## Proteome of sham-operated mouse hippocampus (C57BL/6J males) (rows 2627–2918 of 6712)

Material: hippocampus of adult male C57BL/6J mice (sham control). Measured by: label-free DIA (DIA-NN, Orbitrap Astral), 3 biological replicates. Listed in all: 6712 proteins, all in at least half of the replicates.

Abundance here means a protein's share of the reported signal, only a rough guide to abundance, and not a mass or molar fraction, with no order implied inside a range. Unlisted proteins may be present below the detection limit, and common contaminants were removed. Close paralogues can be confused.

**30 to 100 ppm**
{"gene": "2310061I04Rik", "description": "2310061I04Rik protein"}
{"gene": "2410002F23Rik", "description": "RIKEN cDNA 2410002F23 gene"}
{"gene": "Abcf2", "description": "ATP-binding cassette sub-family F member 2"}
{"gene": "Abhd10", "description": "Palmitoyl-protein thioesterase ABHD10, mitochondrial"}
{"gene": "Acaca", "description": "Acetyl-CoA carboxylase 1"}
{"gene": "Acss2", "description": "Acetyl-coenzyme A synthetase, cytoplasmic"}
{"gene": "Agap1", "description": "Arf-GAP with GTPase, ANK repeat and PH domain-containing protein 1"}
{"gene": "Ago2", "description": "Protein argonaute-2"}
{"gene": "Agpat1", "description": "1-acyl-sn-glycerol-3-phosphate acyltransferase alpha"}
{"gene": "Amdhd2", "description": "N-acetylglucosamine-6-phosphate deacetylase"}
{"gene": "Ampd3", "description": "AMP deaminase 3"}
{"gene": "Ank1", "description": "Ankyrin-1"}
{"gene": "Anln", "description": "Anillin"}
{"gene": "Anxa4", "description": "Annexin A4"}
{"gene": "Ap1s1", "description": "AP-1 complex subunit sigma-1A"}
{"gene": "Ap3m1", "description": "AP-3 complex subunit mu-1"}
{"gene": "Apba1", "description": "Amyloid-beta A4 precursor protein-binding family A member 1"}
{"gene": "Apbb1", "description": "Amyloid beta precursor protein binding family B member 1"}
{"gene": "Arfgef2", "description": "Brefeldin A-inhibited guanine nucleotide-exchange protein 2"}
{"gene": "Arhgap12", "description": "Rho GTPase-activating protein 12"}
{"gene": "Arhgef11", "description": "Rho guanine nucleotide exchange factor (GEF) 11"}
{"gene": "Arih1", "description": "E3 ubiquitin-protein ligase ARIH1"}
{"gene": "Arl6", "description": "ADP-ribosylation factor-like protein 6"}
{"gene": "Armcx2", "description": "Armadillo repeat-containing X-linked protein 2"}
{"gene": "Armt1", "description": "Damage-control phosphatase ARMT1"}
{"gene": "Atad1", "description": "Outer mitochondrial transmembrane helix translocase"}
{"gene": "Atl2", "description": "Atlastin-2"}
{"gene": "Atpaf1", "description": "ATP synthase mitochondrial F1 complex assembly factor 1"}
{"gene": "Atxn2l", "description": "Ataxin-2-like protein"}
{"gene": "B2m", "description": "Beta-2-microglobulin"}
{"gene": "Bcam", "description": "Basal cell adhesion molecule"}
{"gene": "Bckdk", "description": "Branched-chain alpha-ketoacid dehydrogenase kinase"}
{"gene": "Bcl11a", "description": "BCL11 transcription factor A"}
{"gene": "Bcs1l", "description": "Mitochondrial chaperone BCS1"}
{"gene": "Begain", "description": "Brain-enriched guanylate kinase-associated protein"}
{"gene": "Bola2", "description": "BolA-like protein 2"}
{"gene": "C3", "description": "Complement C3"}
{"gene": "C4b", "description": "Complement C4-B"}
{"gene": "Cab39l", "description": "Calcium-binding protein 39-like"}
{"gene": "Cacng2", "description": "Voltage-dependent calcium channel gamma-2 subunit"}
{"gene": "Cald1", "description": "Caldesmon 1"}
{"gene": "Camsap1", "description": "Calmodulin-regulated spectrin-associated protein 1"}
{"gene": "Camsap3", "description": "Calmodulin-regulated spectrin-associated protein 3"}
{"gene": "Capn1", "description": "Calpain-1 catalytic subunit"}
{"gene": "Capn5", "description": "Calpain-5"}
{"gene": "Caprin1", "description": "Caprin-1"}
{"gene": "Cavin1", "description": "Caveolae-associated protein 1"}
{"gene": "Ccdc127", "description": "Coiled-coil domain-containing protein 127"}
{"gene": "Ccdc92", "description": "Coiled-coil domain-containing protein 92"}
{"gene": "Ccdc93", "description": "Coiled-coil domain-containing protein 93"}
{"gene": "Cdh10", "description": "Cadherin-10"}
{"gene": "Cdh8", "description": "Cadherin-8"}
{"gene": "Cdk14", "description": "Cyclin-dependent kinase 14"}
{"gene": "Cdkl5", "description": "Cyclin-dependent kinase-like 5"}
{"gene": "Chmp5", "description": "Charged multivesicular body protein 5"}
{"gene": "Chtop", "description": "Chromatin target of PRMT1 protein"}
{"gene": "Cmtm5", "description": "CKLF-like MARVEL transmembrane domain-containing protein 5"}
{"gene": "Cnn3", "description": "Calponin-3"}
{"gene": "Cnpy3", "description": "Protein canopy homolog 3"}
{"gene": "Cntfr", "description": "Ciliary neurotrophic factor receptor subunit alpha"}
{"gene": "Coa7", "description": "Cytochrome c oxidase assembly factor 7"}
{"gene": "Comt", "description": "Catechol O-methyltransferase"}
{"gene": "Copg1", "description": "Coatomer subunit gamma-1"}
{"gene": "Coq7", "description": "NADPH-dependent 3-demethoxyubiquinone 3-hydroxylase, mitochondrial"}
{"gene": "Cpd", "description": "Carboxypeptidase D"}
{"gene": "Cpne5", "description": "Copine-5"}
{"gene": "Cryzl1", "description": "Quinone oxidoreductase-like protein 1"}
{"gene": "Ctps2", "description": "CTP synthase 2"}
{"gene": "Cul4a", "description": "Cullin-4A"}
{"gene": "Dagla", "description": "Diacylglycerol lipase-alpha"}
{"gene": "Dap3", "description": "Small ribosomal subunit protein mS29"}
{"gene": "Ddhd2", "description": "Triacylglycerol hydrolase DDHD2"}
{"gene": "Dgki", "description": "Diacylglycerol kinase iota"}
{"gene": "Dguok", "description": "Deoxyguanosine kinase, mitochondrial"}
{"gene": "Dhrs7b", "description": "Dehydrogenase/reductase SDR family member 7B"}
{"gene": "Diablo", "description": "Diablo IAP-binding mitochondrial protein"}
{"gene": "Diaph1", "description": "Protein diaphanous homolog 1"}
{"gene": "Dmd", "description": "Dystrophin"}
{"gene": "Dmwd", "description": "Dystrophia myotonica WD repeat-containing protein"}
{"gene": "Dnajb1", "description": "DnaJ homolog subfamily B member 1"}
{"gene": "Dnajb4", "description": "DnaJ homolog subfamily B member 4"}
{"gene": "Dnal1", "description": "Dynein axonemal light chain 1"}
{"gene": "Dock10", "description": "Dedicator of cytokinesis protein 10"}
{"gene": "Dusp15", "description": "Dual specificity protein phosphatase 15"}
{"gene": "Ecpas", "description": "Proteasome adapter and scaffold protein ECM29"}
{"gene": "Efnb3", "description": "Ephrin-B3"}
{"gene": "Eif1ax", "description": "Eukaryotic translation initiation factor 1A, X-chromosomal"}
{"gene": "Eif2b4", "description": "Translation initiation factor eIF2B subunit delta"}
{"gene": "Elp3", "description": "Elongator complex protein 3"}
{"gene": "Emc1", "description": "ER membrane protein complex subunit 1"}
{"gene": "Emc6", "description": "ER membrane protein complex subunit 6"}
{"gene": "Enpp5", "description": "Ectonucleotide pyrophosphatase/phosphodiesterase family member 5"}
{"gene": "Entpd2", "description": "Ectonucleoside triphosphate diphosphohydrolase 2"}
{"gene": "Exoc6b", "description": "Exocyst complex component 6B"}
{"gene": "Faf1", "description": "FAS-associated factor 1"}
{"gene": "Fam114a2", "description": "Protein FAM114A2"}
{"gene": "Fam171a2", "description": "Protein FAM171A2"}
{"gene": "Fau", "description": "Ubiquitin-like FUBI-ribosomal protein eS30 fusion protein"}
{"gene": "Fbxo22", "description": "F-box only protein 22"}
{"gene": "Flad1", "description": "FAD synthase"}
{"gene": "Flii", "description": "Protein flightless-1 homolog"}
{"gene": "Fmr1", "description": "Fragile X messenger ribonucleoprotein 1"}
{"gene": "Gamt", "description": "Guanidinoacetate N-methyltransferase"}
{"gene": "Gcn1", "description": "Stalled ribosome sensor GCN1"}
{"gene": "Gfm1", "description": "Elongation factor G, mitochondrial"}
{"gene": "Gfod1", "description": "Glucose-fructose oxidoreductase domain-containing protein 1"}
{"gene": "Gfus", "description": "GDP-L-fucose synthase"}
{"gene": "Gipc1", "description": "PDZ domain-containing protein GIPC1"}
{"gene": "Glb1", "description": "Beta-galactosidase"}
{"gene": "Gpr37", "description": "Prosaposin receptor GPR37"}
{"gene": "Gpr37l1", "description": "G-protein coupled receptor 37-like 1"}
{"gene": "Gpt", "description": "Alanine aminotransferase 1"}
{"gene": "Grm1", "description": "Metabotropic glutamate receptor 1"}
{"gene": "Gsta2/Gsta1", "description": "Glutathione S-transferase A2"}
{"gene": "H13", "description": "Histocompatibility 13"}
{"gene": "Haghl", "description": "Hydroxyacylglutathione hydrolase-like protein"}
{"gene": "Hccs", "description": "Holocytochrome c-type synthase"}
{"gene": "Hcn1", "description": "Potassium/sodium hyperpolarization-activated cyclic nucleotide-gated channel 1"}
{"gene": "Hdac11", "description": "Histone deacetylase 11"}
{"gene": "Hectd4", "description": "HECT domain E3 ubiquitin protein ligase 4"}
{"gene": "Hip1r", "description": "Huntingtin-interacting protein 1-related protein"}
{"gene": "Hmgb3", "description": "High mobility group protein B3"}
{"gene": "Hnrnpul1", "description": "Heterogeneous nuclear ribonucleoprotein U-like protein 1"}
{"gene": "Hsd17b11", "description": "Estradiol 17-beta-dehydrogenase 11"}
{"gene": "Hspb1", "description": "Heat shock protein beta-1"}
{"gene": "Ilk", "description": "Scaffold protein ILK"}
{"gene": "Inpp5a", "description": "Inositol polyphosphate-5-phosphatase A"}
{"gene": "Inpp5j", "description": "Phosphatidylinositol 4,5-bisphosphate 5-phosphatase A"}
{"gene": "Ipo9", "description": "Importin-9"}
{"gene": "Irgq", "description": "Immunity-related GTPase family Q protein"}
{"gene": "Itfg1", "description": "T-cell immunomodulatory protein"}
{"gene": "Itgb1", "description": "Integrin beta-1"}
{"gene": "Jup", "description": "Junction plakoglobin"}
{"gene": "Kcna4", "description": "Potassium voltage-gated channel subfamily A member 4"}
{"gene": "Kif26b", "description": "Kinesin-like protein KIF26B"}
{"gene": "Kifap3", "description": "Kinesin-associated protein 3"}
{"gene": "Ksr1", "description": "Kinase suppressor of Ras 1"}
{"gene": "Kyat1", "description": "Kynurenine--oxoglutarate transaminase 1"}
{"gene": "Kyat3", "description": "Kynurenine--oxoglutarate transaminase 3"}
{"gene": "Lamtor1", "description": "Ragulator complex protein LAMTOR1"}
{"gene": "Larp1", "description": "La-related protein 1"}
{"gene": "Letmd1", "description": "LETM1 domain-containing protein 1"}
{"gene": "Lgi2", "description": "Leucine-rich repeat LGI family member 2"}
{"gene": "Limch1", "description": "LIM and calponin homology domains-containing protein 1"}
{"gene": "Llgl1", "description": "Lethal(2) giant larvae protein homolog 1"}
{"gene": "Lpgat1", "description": "Acyl-CoA:lysophosphatidylglycerol acyltransferase 1"}
{"gene": "Lsm12", "description": "Protein LSM12"}
{"gene": "Luc7l2", "description": "Putative RNA-binding protein Luc7-like 2"}
{"gene": "Magi1", "description": "Membrane-associated guanylate kinase, WW and PDZ domain-containing protein 1"}
{"gene": "Magi2", "description": "Membrane-associated guanylate kinase, WW and PDZ domain-containing protein 2"}
{"gene": "Map2k2", "description": "Dual specificity mitogen-activated protein kinase kinase 2"}
{"gene": "Mast1", "description": "Microtubule-associated serine/threonine-protein kinase 1"}
{"gene": "Memo1", "description": "Protein MEMO1"}
{"gene": "Metap2", "description": "Methionine aminopeptidase 2"}
{"gene": "Mlec", "description": "Malectin"}
{"gene": "Mlycd", "description": "Malonyl-CoA decarboxylase, mitochondrial"}
{"gene": "Mogs", "description": "Mannosyl-oligosaccharide glucosidase"}
{"gene": "Mras", "description": "Ras-related protein M-Ras"}
{"gene": "Mrpl15", "description": "Large ribosomal subunit protein uL15m"}
{"gene": "Mrpl9", "description": "Large ribosomal subunit protein bL9m"}
{"gene": "Mrps23", "description": "Small ribosomal subunit protein mS23"}
{"gene": "Mrrf", "description": "Ribosome-recycling factor, mitochondrial"}
{"gene": "Mrs2", "description": "Magnesium transporter MRS2 homolog, mitochondrial"}
{"gene": "Msrb2", "description": "Methionine-R-sulfoxide reductase B2, mitochondrial"}
{"gene": "Mta2", "description": "Metastasis-associated protein MTA2"}
{"gene": "Mtss2", "description": "Protein MTSS 2"}
{"gene": "Mvd", "description": "Diphosphomevalonate decarboxylase"}
{"gene": "Myh11", "description": "Myosin-11"}
{"gene": "Ncstn", "description": "Nicastrin"}
{"gene": "Ndufaf3", "description": "NADH dehydrogenase [ubiquinone] 1 alpha subcomplex assembly factor 3"}
{"gene": "Nectin1", "description": "Nectin-1"}
{"gene": "Nhsl2", "description": "NHS-like protein 2"}
{"gene": "Nid1", "description": "Nidogen-1"}
{"gene": "Nid2", "description": "Nidogen-2"}
{"gene": "Nisch", "description": "Nischarin"}
{"gene": "Nlgn4l", "description": "Neuroligin 4-like"}
{"gene": "Nop56", "description": "Nucleolar protein 56"}
{"gene": "Nop58", "description": "Nucleolar protein 58"}
{"gene": "Npepl1", "description": "Probable aminopeptidase NPEPL1"}
{"gene": "Nrp2", "description": "Neuropilin-2"}
{"gene": "Nrxn2", "description": "Neurexin-2"}
{"gene": "Nt5c3a", "description": "Cytosolic 5'-nucleotidase 3A"}
{"gene": "Ntng1", "description": "Netrin-G1"}
{"gene": "Nwd2", "description": "NACHT and WD repeat domain-containing protein 2"}
{"gene": "Optn", "description": "Optineurin"}
{"gene": "Osbpl10", "description": "Oxysterol-binding protein-related protein 10"}
{"gene": "Pcbd1", "description": "Pterin-4-alpha-carbinolamine dehydratase"}
{"gene": "Pcbd2", "description": "Pterin-4-alpha-carbinolamine dehydratase 2"}
{"gene": "Pcdh9", "description": "Protocadherin 9"}
{"gene": "Pcsk2", "description": "Neuroendocrine convertase 2"}
{"gene": "Pcyox1l", "description": "Prenylcysteine oxidase 1-like"}
{"gene": "Pcyt1a", "description": "Choline-phosphate cytidylyltransferase A"}
{"gene": "Pde4d", "description": "3',5'-cyclic-AMP phosphodiesterase 4D"}
{"gene": "Pgbd5", "description": "PiggyBac transposable element-derived protein 5"}
{"gene": "Pick1", "description": "PRKCA-binding protein"}
{"gene": "Pik3r4", "description": "Phosphoinositide 3-kinase regulatory subunit 4"}
{"gene": "Plcd1", "description": "1-phosphatidylinositol 4,5-bisphosphate phosphodiesterase delta-1"}
{"gene": "Plekhb1", "description": "Pleckstrin homology domain-containing family B member 1"}
{"gene": "Plxnc1", "description": "Plexin-C1"}
{"gene": "Pnma8b", "description": "PNMA family member 8B"}
{"gene": "Pnpla8", "description": "Calcium-independent phospholipase A2-gamma"}
{"gene": "Poldip2", "description": "Polymerase delta-interacting protein 2"}
{"gene": "Ppil1", "description": "Peptidyl-prolyl cis-trans isomerase-like 1"}
{"gene": "Ppp2r5a", "description": "Serine/threonine-protein phosphatase 2A 56 kDa regulatory subunit alpha isoform"}
{"gene": "Prrc2a", "description": "Protein PRRC2A"}
{"gene": "Psmd4", "description": "26S proteasome non-ATPase regulatory subunit 4"}
{"gene": "Ptges2", "description": "Prostaglandin E synthase 2"}
{"gene": "Ptpn1", "description": "Tyrosine-protein phosphatase non-receptor type 1"}
{"gene": "Ptpn23", "description": "Tyrosine-protein phosphatase non-receptor type 23"}
{"gene": "Ptpn5", "description": "Tyrosine-protein phosphatase non-receptor type 5"}
{"gene": "Ptprg", "description": "Receptor-type tyrosine-protein phosphatase gamma"}
{"gene": "Ptrh2", "description": "Peptidyl-tRNA hydrolase 2, mitochondrial"}
{"gene": "QNG1", "description": "Queuosine 5'-phosphate N-glycosylase/hydrolase"}
{"gene": "Rab11fip2", "description": "Rab11 family-interacting protein 2"}
{"gene": "Rab15", "description": "Ras-related protein Rab-15"}
{"gene": "Rabep1", "description": "Rab GTPase-binding effector protein 1"}
{"gene": "Reep2", "description": "Receptor expression-enhancing protein 2"}
{"gene": "Rgs6", "description": "Regulator of G-protein signaling 6"}
{"gene": "Rhot2", "description": "Mitochondrial Rho GTPase 2"}
{"gene": "Rims3", "description": "Regulating synaptic membrane exocytosis protein 3"}
{"gene": "Rims4", "description": "Regulating synaptic membrane exocytosis protein 4"}
{"gene": "Rin1", "description": "Ras and Rab interactor 1"}
{"gene": "Rmdn1", "description": "Regulator of microtubule dynamics protein 1"}
{"gene": "Rpl36a", "description": "Large ribosomal subunit protein eL42"}
{"gene": "Rptor", "description": "Regulatory-associated protein of mTOR"}
{"gene": "Sap18", "description": "Histone deacetylase complex subunit SAP18"}
{"gene": "Sarm1", "description": "NAD(+) hydrolase SARM1"}
{"gene": "Scn1a", "description": "Sodium channel protein type 1 subunit alpha"}
{"gene": "Scyl2", "description": "SCY1-like protein 2"}
{"gene": "Sdf2", "description": "Stromal cell-derived factor 2"}
{"gene": "Serpinh1", "description": "Serpin H1"}
{"gene": "Setd3", "description": "Actin-histidine N-methyltransferase"}
{"gene": "Sf3b5", "description": "Splicing factor 3B subunit 5"}
{"gene": "Skic2", "description": "Superkiller complex protein 2"}
{"gene": "Slc9a1", "description": "Sodium/hydrogen exchanger 1"}
{"gene": "Smpd3", "description": "Sphingomyelin phosphodiesterase 3"}
{"gene": "Smyd5", "description": "Protein-lysine N-trimethyltransferase SMYD5"}
{"gene": "Snrnp40", "description": "U5 small nuclear ribonucleoprotein 40 kDa protein"}
{"gene": "Snrpg", "description": "Small nuclear ribonucleoprotein G"}
{"gene": "Snx16", "description": "Sorting nexin-16"}
{"gene": "Son", "description": "Protein SON"}
{"gene": "Speg", "description": "Striated muscle-specific serine/threonine-protein kinase"}
{"gene": "Sqstm1", "description": "Sequestosome-1"}
{"gene": "Srsf4", "description": "Serine/arginine-rich splicing factor 4"}
{"gene": "Stim2", "description": "Stromal interaction molecule 2"}
{"gene": "Stt3a", "description": "Dolichyl-diphosphooligosaccharide--protein glycosyltransferase subunit STT3A"}
{"gene": "Stt3b", "description": "Dolichyl-diphosphooligosaccharide--protein glycosyltransferase subunit STT3B"}
{"gene": "Stxbp3", "description": "Syntaxin-binding protein 3"}
{"gene": "Supt5h", "description": "Transcription elongation factor SPT5"}
{"gene": "Syne1", "description": "Nesprin-1"}
{"gene": "Synrg", "description": "Synergin gamma"}
{"gene": "Syt3", "description": "Synaptotagmin-3"}
{"gene": "Taok1", "description": "Serine/threonine-protein kinase TAO1"}
{"gene": "Tars3", "description": "Threonine--tRNA ligase 2, cytoplasmic"}
{"gene": "Tbc1d17", "description": "TBC1 domain family member 17"}
{"gene": "Tecpr2", "description": "Tectonin beta-propeller repeat-containing protein 2"}
{"gene": "Tgm2", "description": "Protein-glutamine gamma-glutamyltransferase 2"}
{"gene": "Them6", "description": "Protein THEM6"}
{"gene": "Thtpa", "description": "Thiamine-triphosphatase"}
{"gene": "Thyn1", "description": "Thymocyte nuclear protein 1"}
{"gene": "Timm10", "description": "Mitochondrial import inner membrane translocase subunit Tim10"}
{"gene": "Tinagl1", "description": "Tubulointerstitial nephritis antigen-like"}
{"gene": "Tmed2", "description": "Transmembrane emp24 domain-containing protein 2"}
{"gene": "Tmem263", "description": "Transmembrane protein 263"}
{"gene": "Tmem43", "description": "Transmembrane protein 43"}
{"gene": "Tomm20", "description": "Mitochondrial import receptor subunit TOM20 homolog"}
{"gene": "Tpr", "description": "Nucleoprotein TPR"}
{"gene": "Trappc6b", "description": "Trafficking protein particle complex subunit 6B"}
{"gene": "Trim32", "description": "E3 ubiquitin-protein ligase TRIM32"}
{"gene": "Ttc9", "description": "Tetratricopeptide repeat protein 9A"}
{"gene": "Txndc12", "description": "Thioredoxin domain-containing protein 12"}
{"gene": "Txnrd2", "description": "Thioredoxin reductase 2, mitochondrial"}
{"gene": "Ubap2l", "description": "Ubiquitin-associated protein 2-like"}
{"gene": "Ube2e2", "description": "Ubiquitin-conjugating enzyme E2 E2"}
{"gene": "Ube2h", "description": "Ubiquitin-conjugating enzyme E2 H"}
{"gene": "Ublcp1", "description": "Ubiquitin-like domain-containing CTD phosphatase 1"}
{"gene": "Ubtf", "description": "Nucleolar transcription factor 1"}
{"gene": "Uck1", "description": "Uridine-cytidine kinase 1"}
{"gene": "Ufsp2", "description": "Ufm1-specific protease 2"}
{"gene": "Uros", "description": "Uroporphyrinogen-III synthase"}
{"gene": "Usp15", "description": "Ubiquitin carboxyl-terminal hydrolase 15"}
{"gene": "Usp24", "description": "Ubiquitin carboxyl-terminal hydrolase 24"}
{"gene": "Usp47", "description": "Ubiquitin carboxyl-terminal hydrolase 47"}
{"gene": "Vcam1", "description": "Vascular cell adhesion protein 1"}
{"gene": "Vps39", "description": "Vam6/Vps39-like protein"}
{"gene": "Wars2", "description": "Tryptophan--tRNA ligase, mitochondrial"}
{"gene": "Wdr44", "description": "WD repeat-containing protein 44"}
{"gene": "Wdr45b", "description": "WD repeat domain phosphoinositide-interacting protein 3"}
{"gene": "Wdr77", "description": "Methylosome protein WDR77"}
{"gene": "Wfs1", "description": "Wolframin"}
{"gene": "Znf512", "description": "Zinc finger protein 512"}
{"gene": "Zyx", "description": "Zyxin"}